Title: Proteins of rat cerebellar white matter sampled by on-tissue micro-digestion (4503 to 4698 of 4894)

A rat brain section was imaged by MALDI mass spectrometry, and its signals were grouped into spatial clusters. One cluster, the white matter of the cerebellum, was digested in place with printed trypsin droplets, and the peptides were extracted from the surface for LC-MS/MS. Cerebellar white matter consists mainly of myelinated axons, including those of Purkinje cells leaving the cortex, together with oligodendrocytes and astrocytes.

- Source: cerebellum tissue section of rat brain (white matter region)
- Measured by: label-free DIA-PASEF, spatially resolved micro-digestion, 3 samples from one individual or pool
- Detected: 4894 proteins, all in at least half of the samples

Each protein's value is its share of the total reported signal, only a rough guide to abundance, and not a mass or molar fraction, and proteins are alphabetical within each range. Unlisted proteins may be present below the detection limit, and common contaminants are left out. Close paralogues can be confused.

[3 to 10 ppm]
- Abca1 P-type phospholipid transporter
- Abcb10 ATP-binding cassette sub-family B member 10, mitochondrial
- Abcc4 ATP-binding cassette subfamily C member 4
- Abcg2 Broad substrate specificity ATP-binding cassette transporter ABCG2
- Abhd17b Alpha/beta hydrolase domain-containing protein 17B
- Adam17 Disintegrin and metalloproteinase domain-containing protein 17
- Adnp Activity-dependent neuroprotector homeobox protein
- Aimp2 Aminoacyl tRNA synthase complex-interacting multifunctional protein 2
- Akap6 A-kinase anchor protein 6
- Aldh16a1 Aldehyde dehydrogenase family 16 member A1
- Apc2 Adenomatous polyposis coli protein 2
- Arhgap27 Rho GTPase-activating protein 27
- Arid1a AT-rich interaction domain 1A
- Arid1b AT-rich interaction domain 1B
- Armcx2 Armadillo repeat containing, X-linked 2
- Astn2 Astrotactin-2
- Atl3 Atlastin-3
- Azi2 5-azacytidine-induced protein 2
- Bag4 BAG family molecular chaperone regulator 4
- Bbs2 BBSome complex member BBS2
- Bspry B box and SPRY domain-containing protein
- C10h17orf75 Similar to human chromosome 17 open reading frame 75
- C5h1orf122 RGD1559909 (Predicted), isoform CRA_b
- C9h2orf88 Small membrane A-kinase anchor protein
- Cacnb2 Voltage-dependent L-type calcium channel subunit beta-2
- Cdc73 Parafibromin
- Cdh7 Cadherin-7
- Cdk17 Cyclin-dependent kinase 17
- Ces1c Carboxylesterase 1C
- Cfi Complement factor I
- Chd8 Chromodomain-helicase-DNA-binding protein 8
- Cib1 Calcium and integrin-binding protein 1
- Cmtr1 Cap-specific mRNA (nucleoside-2'-O-)-methyltransferase 1
- Cog5 Conserved oligomeric Golgi complex subunit 5
- Commd1
- Commd9 COMM domain containing 9
- Cptp Ceramide-1-phosphate transfer protein
- Cradd CASP2 and RIPK1 domain containing adaptor with death domain
- Crp C-reactive protein
- Ctr9 RNA polymerase-associated protein CTR9 homolog
- Cwc15 Spliceosome-associated protein CWC15 homolog
- Cxadr Coxsackievirus and adenovirus receptor homolog
- Cyp7b1 25-hydroxycholesterol 7-alpha-hydroxylase
- Dab2 Disabled homolog 2
- Dcp1a 5'-(N(7)-methylguanosine 5'-triphospho)-[mRNA] hydrolase
- Ddr1 Epithelial discoidin domain-containing receptor 1
- Ddrgk1 DDRGK domain-containing protein 1
- Ddx18 ATP-dependent RNA helicase
- Dennd1a DENN domain containing 1A
- Dennd5b DENN domain containing 5B
- Diaph2 Diaphanous-related formin 2
- Dlc1 Rho GTPase-activating protein 7
- Dnajb11 DnaJ homolog subfamily B member 11
- Dnajb12 RCG22093, isoform CRA_a
- Dnajc18 DNAJC18
- Dnajc2 DnaJ homolog subfamily C member 2
- Dstyk Dual serine/threonine and tyrosine protein kinase
- Dus3l tRNA-dihydrouridine(47) synthase [NAD(P)(+)]-like
- Dvl1 Segment polarity protein dishevelled homolog DVL-1
- Echdc2 Enoyl Coenzyme A hydratase domain containing 2 (Predicted), isoform CRA_a
- Eif2b1 Translation initiation factor eIF2B subunit alpha
- Emilin2 EMILIN-2
- ENSRNOG00000064986
- Epg5 Ectopic P-granules 5 autophagy tethering factor
- Epn3 Epsin-3
- Erich5 RCG59978
- Fbxo22 F-box protein 22
- Fbxo41 F-box protein 41
- Fer Tyrosine-protein kinase Fer
- Foxo3 Forkhead box O3a (Predicted)
- Gabrd Gamma-aminobutyric acid receptor subunit delta
- Gcc2 GRIP and coiled-coil domain-containing protein 2
- Gla Alpha-galactosidase
- Gramd1a Protein Aster-A
- Grk5 G protein-coupled receptor kinase 5
- Grm5 Metabotropic glutamate receptor 5
- Hbq1b Globin d1
- Hddc3 Guanosine-3',5'-bis(diphosphate) 3'-pyrophosphohydrolase MESH1
- Heatr5b HEAT repeat-containing protein 5B
- Il6st Interleukin-6 receptor subunit beta
- Ireb2 Iron-responsive element-binding protein 2
- Jmy Junction mediating and regulatory protein, p53 cofactor
- Kdsr 3-ketodihydrosphingosine reductase
- Ldhd Probable D-lactate dehydrogenase, mitochondrial
- LOC314393 Similar to thyroid hormone receptor interactor 11
- Lsr Lipolysis-stimulated lipoprotein receptor
- Lyst Lysosomal trafficking regulator
- Mab21l1 Putative nucleotidyltransferase MAB21L1
- Maged2 Melanoma-associated antigen D1
- Mapk8 Mitogen-activated protein kinase 8
- Mark4 non-specific serine/threonine protein kinase
- Matk Megakaryocyte-associated tyrosine-protein kinase
- Mea1 Male-enhanced antigen 1
- Mfsd6 Major facilitator superfamily domain-containing protein 6
- Mios Meiosis regulator for oocyte development
- Mlst8 Target of rapamycin complex subunit LST8
- Mmrn2 Multimerin 2
- Msh6 DNA mismatch repair protein
- Msi1 RNA-binding protein Musashi homolog 1
- Mt-nd4 NADH-ubiquinone oxidoreductase chain 4
- Nasp Nuclear autoantigenic sperm protein
- Nelfe
- Nfkb1 Nuclear factor NF-kappa-B p105 subunit
- Nudcd1 NudC domain-containing protein 1
- Nudt4 Diphosphoinositol polyphosphate phosphohydrolase 2
- Nup205 Nucleoporin 205
- Nup50 Nuclear pore complex protein Nup50
- Ogfrl1 Opioid growth factor receptor-like protein 1
- Otub2 ubiquitinyl hydrolase 1
- Oxa1l RCG23545, isoform CRA_c
- Palm3 Paralemmin 3
- Pbx1 Pre-B-cell leukemia transcription factor 1
- Pcdh7 Protocadherin 7, isoform CRA_b
- Pcdhgc3 Protocadherin gamma-C3
- Pde10a cAMP and cAMP-inhibited cGMP 3',5'-cyclic phosphodiesterase 10A
- Pex10 Peroxisome biogenesis factor 10
- Pex6 Peroxisomal ATPase PEX6
- Phip
- Phka2 Phosphorylase b kinase regulatory subunit
- Pih1d1 PIH1 domain-containing protein 1
- Pik3c2b Phosphatidylinositol-4-phosphate 3-kinase, catalytic subunit type 2 beta
- Pik3ca Phosphatidylinositol 4,5-bisphosphate 3-kinase catalytic subunit alpha isoform
- Pld2 Phospholipase
- Plrg1 Pleiotropic regulator 1
- Plxdc1 ADP-ribosylation factor-like 12 (Predicted)
- Pmch Pro-MCH
- Pmm1 Phosphomannomutase
- Pnma2 RCG52129
- Poglut3 Protein O-glucosyltransferase 3
- Pogz Pogo transposable element with ZNF domain
- Polr2h DNA-directed RNA polymerases I, II, and III subunit RPABC3
- Prelp Prolargin
- Prkcz Protein kinase C zeta type
- Prkd1 Serine/threonine-protein kinase D1
- Psmd10 26S proteasome non-ATPase regulatory subunit 10
- Ptprm protein-tyrosine-phosphatase
- R3hcc1 R3H domain and coiled-coil containing 1
- Rab3b Ras-related protein Rab-3B
- Ralyl RALY RNA binding protein-like
- Ranbp6 Ran-binding protein 6
- Rassf2 Ras association domain-containing protein 2
- Raver1 Ribonucleoprotein PTB-binding 1
- Rbbp6 RB binding protein 6, ubiquitin ligase
- Rbm15 RNA-binding protein 15
- rCG_46902 Nucleoporin SEH1
- Rcn1 Reticulocalbin-1
- Rit2 GTP-binding protein Rit2
- Rnf181 E3 ubiquitin-protein ligase RNF181
- Rrm1 Ribonucleoside-diphosphate reductase
- Rskr
- Sec14l1 SEC14-like protein 1
- Sema6d Semaphorin-6D
- Serpina3m Serine protease inhibitor A3M
- Setd1a [histone H3]-lysine(4) N-methyltransferase
- Sf3b6 Splicing factor 3B subunit 6
- Sh3bp4 SH3 domain-binding protein 4
- Shd SH2 domain-containing adapter protein D
- Shf Src homology 2 domain containing F
- Shpk Sedoheptulokinase
- Sin3a Paired amphipathic helix protein Sin3a
- Slc12a4 Solute carrier family 12 member 4
- Slc4a1ap Solute carrier family 4 member 1 adaptor protein
- Snrpd1 Small nuclear ribonucleoprotein Sm D1
- Sp3 Sp3 transcription factor
- Sra1 Steroid receptor RNA activator 1
- Srsf9 Serine/arginine-rich splicing factor 9
- Stambpl1 AMSH-like protease
- Ston2 Stonin-2
- Sugp1 SURP and G-patch domain-containing protein 1
- Sun2 Sad1 and UNC84 domain containing 2
- Sybu Syntabulin
- Tbc1d1 TBC1 domain family member 1
- Tbc1d22b Uncharacterized protein LOC502414
- Tceal5 RCG20041, isoform CRA_a
- Tcf25 Ribosome quality control complex subunit TCF25
- Tmcc3 Transmembrane and coiled-coil domain family 3 (Predicted), isoform CRA_a
- Tmem106b Transmembrane protein 106B
- Tmem117 Transmembrane protein 117
- Tmem120a Transmembrane protein 120A
- Tmem245 Transmembrane protein 245
- Tmem68 Transmembrane protein 68 (Predicted)
- Tmsb15b2 Thymosin beta
- Tnfrsf21 Tumor necrosis factor receptor superfamily member 21
- Trappc6b Trafficking protein particle complex subunit 6B
- Ttbk2 Tau tubulin kinase 2
- Ttc19 Tetratricopeptide repeat protein 19, mitochondrial
- Tubal3 Tubulin alpha chain
- Tubgcp4 Gamma-tubulin complex component
- Ubl3 Ubiquitin-like protein 3
- Ulk3 Serine/threonine-protein kinase ULK3
- Unc45a Protein unc-45 homolog A
- Upf3b UPF3B, regulator of nonsense mediated mRNA decay
- Wac WW domain containing adaptor with coiled-coil
- Wtap Pre-mRNA-splicing regulator WTAP
- Zc3h4 Zinc finger CCCH-type containing 4
- Zfp326 DBIRD complex subunit ZNF326